== GRK5 G protein-coupled receptor kinase 5, Homo sapiens ==

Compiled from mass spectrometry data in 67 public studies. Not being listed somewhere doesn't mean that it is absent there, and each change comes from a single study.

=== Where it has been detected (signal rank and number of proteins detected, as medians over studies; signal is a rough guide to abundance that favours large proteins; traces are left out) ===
- soleus muscle; #1300 of 5800 (1 study)
- iPSC-derived cortical neurons; #1600 of 4600 (1 study)
- platelets; #1800 of 3500 (3 studies, 1100 to 2000)
- iPSC-derived neural cells; #3300 of 8300 (1 study)
- iPSC-derived neuronal cells; #3300 of 7600 (1 study)
- lung microvascular endothelial cells; #2500 of 4600 (1 study)
- blood platelets; #2300 of 3700 (2 studies, 1900 to 2700)
- Ewing sarcoma xenograft tumors (Homo sapiens with Mus musculus); #2800 of 5600 (1 study)
- cardiac endothelial cells; #3600 of 8400 (1 study)
- induced neurons; #3400 of 7600 (3 studies, 2100 to 4200)
- lung endothelial cells; #3700 of 8500 (1 study)
- iPSC-derived neurons; #3300 of 6900 (5 studies, 2000 to 4600)
- MRC-5 cells; #3300 of 5900 (1 study)
- prefrontal cortex; #4000 of 8500 (1 study)
- kidney endothelial cells; #4000 of 8500 (1 study)
- iPSC-derived dopaminergic neurons; #4200 of 8800 (1 study)
- colon mucosa; #3200 of 4900 (1 study)
- endothelial colony forming cells; #4100 of 8300 (1 study)
- coronary artery endothelial cells; #3200 of 4800 (1 study)
- HUVEC; #4300 of 8500 (1 study)
- blood outgrowth endothelial cells; #4300 of 8300 (1 study)
- cortical organoids; #3700 of 6100 (1 study)
- MRC-5 cells (Homo sapiens with Simian adenovirus Y25 with Severe acute respiratory syndrome coronavirus 2); #3700 of 5900 (1 study)
- liver endothelial cells; #4500 of 8400 (1 study)
- brain endothelial cells; #4600 of 8500 (1 study)
- COR-L24 cells; #4600 of 8500 (1 study)
- SK-MEL-28 cells; #5200 of 11000 (1 study)
- aortic endothelial cells; #4700 of 8600 (1 study)
- synovial membrane; #4300 of 7000 (1 study)
- LS180 cells; #5400 of 11000 (1 study)
- articular chondrocytes; #4700 of 7200 (1 study)
- KCNR cells; #5200 of 8700 (1 study)
- GAMG cells; #4500 of 6600 (1 study)
- peripheral blood mononuclear cells; #4600 of 6600 (1 study)
- AsPC-1 cells; #4600 of 6700 (1 study)
- PANC-1 cells; #5300 of 8400 (1 study)
- Jurkat cells; #5100 of 7700 (1 study)
- lentoid bodies; #5500 of 8700 (1 study)
- MAST109 cells; #5500 of 8700 (1 study)
- HMy2.C1R cells; #5300 of 7700 (1 study)
- TT cells; #5500 of 8100 (1 study)
- HCT116 cells; #6400 of 11000 (1 study)
- Huh7 cells; #6500 of 11000 (1 study)
- MDA-MB-468 cells; #6700 of 11000 (1 study)
- MDA-MB-231 cells; #6300 of 9400 (1 study)
- 1321N1 cells; #7400 of 11000 (1 study)

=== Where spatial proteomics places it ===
- cytosol; SGBS preadipocytes
- plasma membrane; iNeurons

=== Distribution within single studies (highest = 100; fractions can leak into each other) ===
- HCC1569 cells 100, HCC1187 cells 60, BT-549 cells 58, SK-BR-3 cells 57, down to MCF7 cells 43
- MDA-MB-157 cells 100, HCC1143 cells 61, HCC1419 cells 55, SUM149PT cells 39, down to MCF7 cells 30
- HCC2157 cells 100, MDA-MB-468 cells 74, MDA-MB-231 cells 61, HCC1937 cells 60, down to HCC1599 cells 48
- COG-LL-355h cells 100, DND-41 cells 72, TALL-104 cells 66, ALL-SIL cells 53, down to NALM-16 cells 10
- COR-L24 cells 100, TT cells 35, KYSE-270 cells 18

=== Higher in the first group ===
- cortical organoids (IDMA medium) vs undifferentiated iPSCs [10-week cortical organoids differentiated from human induced pluripotent stem cells vs human induced pluripotent stem cells (UCLiOO017-A-1 line)]: quantified only in IDMA organoid (n=3)
- cortical organoids (BrainPhys medium) vs undifferentiated iPSCs [10-week cortical organoids differentiated from human induced pluripotent stem cells vs human induced pluripotent stem cells (UCLiOO017-A-1 line)]: quantified only in BrainPhys organoid (n=3)
- 14 days of differentiation (PBS) vs undifferentiated [human neural stem cells differentiated in culture for 14 days vs human neural stem cells in culture]: 2-fold (n=3)
- chronic heat stress 39 °C for 4 days vs 37 °C, Hsp90β knockout [human HEK293T cells]: 8.7-fold (n=3)
- replicative senescent vs proliferative [NP-40-insoluble fraction of human IMR90 lung fibroblasts]: 1.9-fold (n=4)
- replicative senescent vs proliferative, both ATP-supplemented [NP-40-insoluble fraction of human IMR90 lung fibroblasts]: 1.9-fold (n=4)
- serum starvation (0.01% FBS, 1 day) vs complete medium [proliferative early-passage human IMR90 lung fibroblasts]: 3-fold (n=3)
- replicative senescence vs proliferative cells [human IMR90 lung fibroblasts]: quantified only in Senescent (n=4)
- Ngn2-induced neurons (18 days) vs hiPSCs [human hiPSC-derived Ngn2-induced neurons vs human hiPSCs]: 7.3-fold (n=2)
- day 1 vs day 0 of neuronal differentiation [H9 human embryonic stem cells differentiating into induced neurons by NGN2 induction]: 4.6-fold (n=2)
- day 2 vs day 0 of neuronal differentiation [H9 human embryonic stem cells differentiating into induced neurons by NGN2 induction]: 9.5-fold (n=2)
- day 4 vs day 0 of neuronal differentiation [H9 human embryonic stem cells differentiating into induced neurons by NGN2 induction]: 17-fold (n=2)
- day 6 vs day 0 of neuronal differentiation [H9 human embryonic stem cells differentiating into induced neurons by NGN2 induction]: 25-fold (n=2); this study has 3 more such comparisons
- 9 days of differentiation vs undifferentiated iPSCs [human iPSC-derived NGN2-induced glial-free excitatory neurons (igNeurons) differentiated from iPSCs]: quantified only in Day 9 (n=3)
- day 40 neurons vs undifferentiated iPSCs [human iPSC-derived NGN2-induced glial-free excitatory neurons (igNeurons) differentiated from iPSCs]: quantified only in Day 40 (n=3)
- day 7 of neuronal induction vs undifferentiated iPSCs [human iPSC-derived cells carrying doxycycline-inducible NGN2, cultured feeder-free]: 6.1-fold (n=3)
- day 14 of neuronal induction vs undifferentiated iPSCs [human iPSC-derived cells carrying doxycycline-inducible NGN2, cultured feeder-free]: 6.5-fold (n=3)
- iPSC-derived endothelial cells (day 21) vs undifferentiated iPSCs [human iPSC-derived endothelial cells vs human induced pluripotent stem cells]: quantified only in iEC (n=3)
- day 3 of neuronal differentiation vs undifferentiated iPSCs [human KOLF2.1J iPSCs differentiated into neurons in culture]: quantified only in day 3 (n=5)
- day 7 of neuronal differentiation vs undifferentiated iPSCs [human KOLF2.1J iPSCs differentiated into neurons in culture]: quantified only in day 7 (n=5)
- day 10 of neuronal differentiation vs undifferentiated iPSCs [human KOLF2.1J iPSCs differentiated into neurons in culture]: quantified only in day 10 (n=5)
- day 14 of neuronal differentiation vs undifferentiated iPSCs [human KOLF2.1J iPSCs differentiated into neurons in culture]: quantified only in day 14 (n=5); this study has 2 more such comparisons
- day 5 vs day 3 of doxycycline-induced NGN3 differentiation [human NGN3-inducible iPSC-derived neurons (NGN3m line) differentiated in culture]: 2.4-fold (n=3)
- day 15 of differentiation vs day 0, wild type [human LUHMES cells differentiated towards neurons in culture]: quantified only in WT day 15 (n=3)
- differentiated vs undifferentiated, wild type [human SH-SY5Y neuroblastoma cells]: 8.2-fold (n=3)
- differentiation for 10 days vs undifferentiated, wild type [human SH-SY5Y neuroblastoma cells]: 1.7-fold (n=3)
- day 60 vs day 40 [intact dorsal forebrain-enriched telencephalic organoids grown from human H9 embryonic stem cells]: 1.5-fold (n=3)
- reconditioning with whole blood vs decellularized [tissue-engineered human veins]: 1.5-fold (n=15)

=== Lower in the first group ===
- riboflavin-deficient vs 1 µM riboflavin medium, 144 h [human A375 melanoma cells]: 1.6-fold (n=5)
- EBV infection (2 days) vs uninfected [primary B cells isolated from human peripheral blood and cultured]: 1.7-fold (n=3)
- EBV infection (4 days) vs uninfected [primary B cells isolated from human peripheral blood and cultured]: 2.4-fold (n=3)
- EBV infection (7 days) vs uninfected [primary B cells isolated from human peripheral blood and cultured]: 2.3-fold (n=3)
- EBV infection (14 days) vs uninfected [primary B cells isolated from human peripheral blood and cultured]: 2.3-fold (n=3)
- EBV infection (28 days) vs uninfected [primary B cells isolated from human peripheral blood and cultured]: 2.6-fold (n=3)
- doxycycline-induced EWSR1-FLI1 knockdown vs untreated [human CHLA-10 Ewing sarcoma cells with doxycycline-inducible EWSR1-FLI1 shRNA]: 1.6-fold (n=3)
- 1% O2 vs 20% O2 for 7 days [primary human coronary artery endothelial cells cultured for 7 days]: 1.6-fold (n=5)
- TGFB1 (10 ng/mL, 48 h) vs untreated [human HCCLM3 hepatocellular carcinoma cells]: 4.9-fold (n=3)
- iPSC 201B7 vs parental dermal fibroblasts [human induced pluripotent stem cells 201B7 vs human dermal fibroblasts HDF1388 in culture]: quantified only in Fibroblasts (n=3)
- RMC-7977 (168 h) vs DMSO [human PANC-1 pancreatic cancer cells]: 2.1-fold (n=3)
- doxycycline-induced EWSR1-FLI1 knockdown vs untreated [human SK-ES-1 Ewing sarcoma cells with doxycycline-inducible EWSR1-FLI1 shRNA]: 1.8-fold (n=3)
- early-onset Alzheimer's disease vs age-matched cognitively unimpaired younger controls [post-mortem middle temporal lobe grey matter from human donors]: 1.6-fold (n=11)

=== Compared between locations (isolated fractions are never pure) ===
- density fraction 7 (mitochondria-enriched EVs) vs fraction 4 (endo-lysosomal-enriched EVs) [extracellular vesicles isolated by density gradient from postmortem brain tissue of individuals with Alzheimer's disease]: 1.9-fold lower (n=8)
- 100,000 g pellet vs 10,000 g pellet [extracellular vesicles from conditioned medium of human Jurkat cells]: 2.5-fold higher (n=3)
- extracellular vesicles vs whole cell lysate [Homo sapiens trophectoderm stem cells]: quantified only in EVs (n=6)

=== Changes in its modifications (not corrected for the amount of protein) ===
- S484 phosphorylation (P34947): activation for 15 min vs unstimulated [human Jurkat T cells]: 2.2-fold lower (n=3)
- S484 phosphorylation (P34947): activation for 6 h vs unstimulated [human Jurkat T cells]: 7.9-fold lower (n=3)